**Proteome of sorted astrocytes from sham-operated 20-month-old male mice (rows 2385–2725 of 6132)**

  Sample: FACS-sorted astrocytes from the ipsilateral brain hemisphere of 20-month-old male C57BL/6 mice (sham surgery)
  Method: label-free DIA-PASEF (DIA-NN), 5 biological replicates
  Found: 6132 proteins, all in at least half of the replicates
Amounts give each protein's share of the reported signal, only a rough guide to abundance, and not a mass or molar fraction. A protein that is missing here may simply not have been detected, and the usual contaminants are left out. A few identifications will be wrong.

Rank	Gene name	Protein id	Share (ppm)
2385	Bloc1s2	Q9CWG9	55
2386	Scpep1	Q920A5	55
2387	Babam1	Q3UI43	55
2388	Tceal5	Q8CCT4	55
2389	Plin3	Q9DBG5	55
2390	Rabggtb	P53612	55
2391	Rab6b	P61294	55
2392	Agfg1	Q8K2K6	55
2393	Gnai1	B2RSH2	55
2394	Tk2	Q9R088	55
2395	Pcp4l1	Q6W8Q3	55
2396	Ncbp2	Q9CQ49	55
2397	Swap70	Q6A028	55
2398	Eml4	Q3UMY5	55
2399	Hras	Q61411	55
2400	Med22	Q62276	55
2401	Stt3b	Q3TDQ1	54
2402	Aplp2	Q06335	54
2403	Adrm1	Q9JKV1	54
2404	Sec11c	Q9D8V7	54
2405	Edf1	Q9JMG1	54
2406	Ttc1	Q91Z38	54
2407	Git1	Q68FF6	54
2408	Gsk3b	Q9WV60	54
2409	Fkbp15	Q6P9Q6	54
2410	Ncbp1	Q3UYV9	54
2411	Mpc1	P63030	54
2412	Tmco1	Q921L3	54
2413	Nip7	Q9CXK8	54
2414	Tbcel	Q8C5W3	54
2415	Plbd1	Q8VCI0	54
2416	Clcc1	Q99LI2	54
2417	Akt2	Q60823	54
2418	Nrm	Q8VC65	54
2419	Nipbl	Q6KCD5	54
2420	Xrcc5	P27641	54
2421	Ppp1r21	Q3TDD9	54
2422	Hmgb3	O54879	54
2423	Ralgapb	Q8BQZ4	54
2424	Inmt	P40936	54
2425	Nckap1	P28660	54
2426	Golim4	Q8BXA1	53
2427	Gap43	P06837	53
2428	Borcs5	Q9D920	53
2429	Prkcb	P68404	53
2430	Vps26c	O35075	53
2431	Nt5c3a	Q9D020	53
2432	Syne2	Q6ZWQ0	53
2433	Cul5	Q9D5V5	53
2434	Ppil3	Q9D6L8	53
2435	Ppm1g	Q61074	53
2436	Lgals3bp	Q07797	53
2437	Haao	Q78JT3	53
2438	Ythdf3	Q8BYK6	53
2439	Mybbp1a	Q7TPV4	53
2440	Strn3	Q9ERG2	53
2441	Cd2bp2	Q9CWK3	53
2442	Hal	P35492	53
2443	Uba5	Q8VE47	53
2444	Ampd3	O08739	53
2445	Dhdh	Q9DBB8	53
2446	Nefl	P08551	53
2447	Gbf1	Q6DFZ1	53
2448	Slc30a9	Q5IRJ6	53
2449	Lsm14a	Q8K2F8	53
2450	Ighg2c	A0A0A6YY53	53
2451	Erc1	Q99MI1	53
2452	Dync1i1	O88485	53
2453	Slc7a11	Q9WTR6	53
2454	Pcbp4	P57724	53
2455	Qars1	Q8BML9	53
2456	Vps28	Q9D1C8	53
2457	Ncoa5	Q91W39	53
2458	Cfdp1	O88271	53
2459	Wdr12	Q9JJA4	52
2460	Arpp19	P56212	52
2461	Slc7a5	Q9Z127	52
2462	Ca8	P28651	52
2463	Irf3	P70671	52
2464	Vps26b	Q8C0E2	52
2465	Taco1	Q8K0Z7	52
2466	Coasy	Q9DBL7	52
2467	Aak1	Q3UHJ0	52
2468	Grcc10	O35127	52
2469	Vps45	P97390	52
2470	Ensa	P60840	52
2471	Gtf3c3	Q3TMP1	52
2472	Mtfp1	Q9CRB8	52
2473	Tars1	Q9D0R2	52
2474	Tjp2	Q9Z0U1	52
2475	Akap8	Q9DBR0	52
2476	Npepl1	Q6NSR8	52
2477	Nt5c2	Q3V1L4	52
2478	Cope	O89079	52
2479	Mcur1	Q9CXD6	52
2480	Isoc1	Q91V64	52
2481	Clip1	Q922J3	52
2482	Cstf2t	Q8C7E9	52
2483	Map1b	P14873	52
2484	Xpnpep1	Q6P1B1	52
2485	Slc25a22	Q9D6M3	52
2486	Specc1	Q5SXY1	51
2487	Tex264	E9Q137	51
2488	Prpf38b	Q80SY5	51
2489	Strn4	P58404	51
2490	Hm13	Q9D8V0	51
2491	Mcrip1	Q3UGS4	51
2492	Ostf1	Q62422	51
2493	Ptges2	Q8BWM0	51
2494	Zhx1	P70121	51
2495	Bsdc1	Q80Y55	51
2496	Sepsecs	Q6P6M7	51
2497	Stxbp3	Q60770	51
2498	Rock1	P70335	51
2499	Mtcl3	Q6NZL0	51
2500	Gmpr2	Q99L27	51
2501	B3glct	Q8BHT6	51
2502	Tnfaip8	Q921Z5	51
2503	Zc3h4	Q6ZPZ3	51
2504	Htatsf1	Q8BGC0	51
2505	Acsl1	P41216	51
2506	Enpp4	Q8BTJ4	51
2507	Aldh1a7	O35945	51
2508	Pam16	Q9CQV1	51
2509	Hdac2	P70288	51
2510	Rpl36a	P83882	51
2511	Wwox	Q91WL8	51
2512	Sv2a	Q9JIS5	51
2513	Hspa13	Q8BM72	51
2514	Cul3	Q9JLV5	51
2515	Psmb8	P28063	51
2516	Necap1	Q9CR95	50
2517	Opcml	G5E8G3	50
2518	Parp1	P11103	50
2519	Cadm3	Q99N28	50
2520	Coq5	Q9CXI0	50
2521	Slc39a12	Q5FWH7	50
2522	Ctnnbl1	Q9CWL8	50
2523	Camk1	Q91YS8	50
2524	Btf3	Q64152	50
2525	Rb1cc1	Q9ESK9	50
2526	Abcb7	Q61102	50
2527	Pdxdc1	Q99K01	50
2528	Cyp51a1	Q8K0C4	50
2529	Taf1	Q80UV9	50
2530	Srgap3	Q812A2	50
2531	Rprd2	Q6NXI6	50
2532	Usp7	Q6A4J8	50
2533	Pptc7	Q6NVE9	50
2534	Nt5c	Q9JM14	50
2535	Ergic3	Q9CQE7	50
2536	Inpp5f	Q8CDA1	50
2537	Plxnb2	B2RXS4	50
2538	Ogfr	Q99PG2	50
2539	Las1l	A2BE28	50
2540	Txnrd2	Q9JLT4	50
2541	Luzp2	Q8BGY3	50
2542	Mlycd	Q99J39	49
2543	Pbrm1	Q8BSQ9	49
2544	Rmnd5a	Q80YQ8	49
2545	Supt5h	O55201	49
2546	Alg2	Q9DBE8	49
2547	Dnajb4	Q9D832	49
2548	Gfm1	Q8K0D5	49
2549	Gbe1	Q9D6Y9	49
2550	Urod	P70697	49
2551	Nxf1	Q99JX7	49
2552	Atg5	Q99J83	49
2553	Sdhaf4	Q8BTE0	49
2554	Abcd2	Q61285	49
2555	Rad21	Q61550	49
2556	Prpf31	Q8CCF0	49
2557	Cldn10	Q9Z0S6	49
2558	L2hgdh	Q91YP0	49
2559	Nrxn1	Q9CS84	49
2560	Spryd7	Q3TFQ1	49
2561	Abhd10	Q6PE15	49
2562	Mrpl53	Q9D1H8	49
2563	Commd3	Q63829	49
2564	Lamtor4	Q8CF66	49
2565	Cbx7	Q8VDS3	49
2566	Syt1	P46096	49
2567	Dbn1	Q9QXS6	49
2568	Eps8	Q08509	49
2569	Atxn2	O70305	49
2570	Serpinb9	O08797	49
2571	Agk	Q9ESW4	49
2572	Selenoo	Q9DBC0	49
2573	Rpl29	P47915	49
2574	Sash1	P59808	48
2575	Stx4	P70452	48
2576	Impdh2	P24547	48
2577	Tacc1	Q6Y685	48
2578	Mrps22	Q9CXW2	48
2579	Sec23a	Q01405	48
2580	Ces1d	Q8VCT4	48
2581	Plcb3	P51432	48
2582	Dnajc9	Q91WN1	48
2583	F3	P20352	48
2584	Nudt12	Q9DCN1	48
2585	Yipf4	Q8C407	48
2586	Taf10	Q8K0H5	48
2587	Ddx3y	Q62095	48
2588	Parva	Q9EPC1	48
2589	Arfgap2	Q99K28	48
2590	Gripap1	Q8VD04	48
2591	Mff	Q6PCP5	48
2592	Sap30l	Q5SQF8	48
2593	Sox5	P35710	48
2594	Gca	Q8VC88	48
2595	Nrbp2	Q91V36	48
2596	Gab1	Q9QYY0	48
2597	Mars1	Q68FL6	48
2598	Zeb2	Q9R0G7	48
2599	Tpk1	Q9R0M5	48
2600	Wdr33	Q8K4P0	48
2601	Pmm1	O35621	48
2602	Rnf20	Q5DTM8	48
2603	Hspa1l	P16627	48
2604	Wasf3	Q8VHI6	48
2605	Ints14	Q8R3P6	48
2606	St3gal4	Q91Y74	48
2607	Adap1	E9PY16	47
2608	Wfs1	P56695	47
2609	Atp2b4	Q6Q477	47
2610	Lmcd1	Q8VEE1	47
2611	Chtop	Q9CY57	47
2612	Myo18a	Q9JMH9	47
2613	Mtx1	P47802	47
2614	Ablim1	Q8K4G5	47
2615	Aaas	P58742	47
2616	Cul4b	A2A432	47
2617	Cds2	Q99L43	47
2618	Tbl1x	Q9QXE7	47
2619	Pdcd10	Q8VE70	47
2620	Pex19	Q8VCI5	47
2621	Fmnl2	A2APV2	47
2622	Mgmt	P26187	47
2623	Smpd2	O70572	47
2624	Bcas1	Q80YN3	47
2625	Fyttd1	Q91Z49	47
2626	Sall2	Q9QX96	47
2627	Ptar1	A0A494B9V8	47
2628	Exosc5	Q9CRA8	47
2629	Oga	Q9EQQ9	47
2630	Sort1	Q6PHU5	47
2631	Rufy1	Q8BIJ7	47
2632	Csdc2	Q91YQ3	47
2633	Nedd4	P46935	47
2634	Bckdk	O55028	47
2635	Rab28	Q99KL7	47
2636	Arpc1b	Q9WV32	47
2637	Stim1	P70302	47
2638	Vcam1	P29533	47
2639	Mcat	Q8R3F5	47
2640	Arhgap35	Q91YM2	46
2641	Nagk	Q9QZ08	46
2642	Pogz	Q8BZH4	46
2643	Bicd1	Q8BR07	46
2644	Rpl24	Q8BP67	46
2645	Tfdp1	Q08639	46
2646	Magt1	Q9CQY5	46
2647	Dhcr7	O88455	46
2648	Mpp2	Q9WV34	46
2649	Dnaja4	Q9JMC3	46
2650	Cdc42bpa	Q3UU96	46
2651	Nacc2	Q9DCM7	46
2652	Ciapin1	Q8WTY4	46
2653	Rabggta	Q9JHK4	46
2654	Plekho2	Q8K124	46
2655	Acsf3	Q3URE1	46
2656	Stn1	Q8K2X3	46
2657	Washc4	Q3UMB9	46
2658	Zc3h14	Q8BJ05	46
2659	Gnl3	Q8CI11	46
2660	Stk3	Q9JI10	46
2661	Ubr5	Q80TP3	46
2662	Acad11	Q80XL6	46
2663	Nudt4	Q8R2U6	46
2664	Gtf3c5	Q8R2T8	46
2665	Jakmip1	Q8BVL9	46
2666	Scfd1	Q8BRF7	46
2667	Trappc13	Q3TIR1	46
2668	Pck2	Q8BH04	46
2669	Mlc1	Q8VHK5	46
2670	Lcp1	Q61233	46
2671	Ttr	P07309	46
2672	Prmt1	Q9JIF0	45
2673	Nudt13	Q8JZU0	45
2674	Pex5	O09012	45
2675	Lman2l	P59481	45
2676	Cyp20a1	Q8BKE6	45
2677	Dpp7	Q9ET22	45
2678	Ccs	Q9WU84	45
2679	Nr3c1	P06537	45
2680	Apoa1	Q00623	45
2681	Itga1	Q3V3R4	45
2682	Man1b1	A2AJ15	45
2683	Rsrc1	Q9DBU6	45
2684	Nsdhl	Q9R1J0	45
2685	Ptbp3	Q8BHD7	45
2686	Scg3	P47867	45
2687	Trim3	Q9R1R2	45
2688	Arl1	P61211	45
2689	Tomm22	Q9CPQ3	45
2690	Tmem63b	Q3TWI9	45
2691	Emc3	Q99KI3	45
2692	Enpep	P16406	45
2693	Ehd1	Q9WVK4	45
2694	Flot1	O08917	45
2695	Nde1	Q9CZA6	45
2696	Tnr	Q8BYI9	45
2697	Sart1	Q9Z315	45
2698	Cspg5	Q71M36	45
2699	Trip11	E9Q512	45
2700	Scrn2	Q8VCA8	45
2701	Etf1	Q8BWY3	45
2702	Hsd17b8	P50171	45
2703	Shmt1	P50431	45
2704	Usf1	Q61069	45
2705	Slc12a9	Q99MR3	45
2706	Pes1	Q9EQ61	45
2707	Gtf2h2	Q9JIB4	45
2708	Commd6	Q3V4B5	45
2709	Ncdn	Q9Z0E0	45
2710	Rsph9	Q9D9V4	45
2711	Ppp6r3	Q922D4	45
2712	Rhot1	Q8BG51	45
2713	Glipr2	Q9CYL5	45
2714	Mrps2	Q924T2	45
2715	Sugct	Q7TNE1	45
2716	Sco1	Q5SUC9	44
2717	Trappc2	Q9CQP2	44
2718	Pacs1	Q8K212	44
2719	Rnmt	Q9D0L8	44
2720	Epb41l1	Q9Z2H5	44
2721	Sypl1	O09117	44
2722	Msra	Q9D6Y7	44
2723	Ehd3	Q9QXY6	44
2724	Rapgef3	Q8VCC8	44
2725	Ift43	Q9DA69	44